**Slc30a6 Zinc transporter 6 in Rattus norvegicus**

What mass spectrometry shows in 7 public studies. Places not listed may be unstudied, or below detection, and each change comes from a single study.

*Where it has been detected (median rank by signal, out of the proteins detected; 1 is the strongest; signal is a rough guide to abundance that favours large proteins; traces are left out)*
submandibular gland	no. 1700 of 4700 (1 study)
prostate	no. 1900 of 3900 (1 study)
bone marrow mesenchymal stromal cells	no. 4100 of 7300 (1 study)
INS-1E cells	no. 5000 of 10000 (1 study)
cultured neuronal cells	no. 4000 of 6300 (1 study)
neurointermediate lobe of pituitary	no. 4500 of 7000 (1 study)

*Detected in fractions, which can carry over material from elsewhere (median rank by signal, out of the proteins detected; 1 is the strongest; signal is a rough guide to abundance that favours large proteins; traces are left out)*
L6 myoblasts, membranes	no. 1500 of 6200 (1 study)
INS-1E cells, membranes	no. 2700 of 9300 (1 study)

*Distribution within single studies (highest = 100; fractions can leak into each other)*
fractions of INS-1E cells: membranes 100, nucleus 47, whole 37

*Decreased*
3 days of differentiation vs undifferentiated myoblasts [membrane-enriched fraction of rat L6 myoblast cell line differentiated into myotubes]: 1.5-fold (n=3)
7-day myotubes vs undifferentiated myoblasts [membrane-enriched fraction of rat L6 myoblast cell line differentiated into myotubes]: 1.7-fold (n=3)

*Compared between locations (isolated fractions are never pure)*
membrane fraction vs total lysate [Rattus norvegicus INS-1E cells]: 2.2-fold higher (n=3)